**40S ribosomal protein S6 (A0A287H264), Hordeum vulgare**

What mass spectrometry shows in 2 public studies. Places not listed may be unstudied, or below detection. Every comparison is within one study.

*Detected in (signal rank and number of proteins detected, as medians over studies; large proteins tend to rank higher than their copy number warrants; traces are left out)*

- root [no. 190 of 1900 (1 study)]
- shoot [no. 190 of 1800 (1 study)]

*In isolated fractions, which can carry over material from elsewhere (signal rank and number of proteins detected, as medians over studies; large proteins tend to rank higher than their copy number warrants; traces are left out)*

- root tip, chromosome-depleted fraction [no. 230 of 4200 (1 study)]
- root tip, chromosomes [no. 290 of 3400 (1 study)]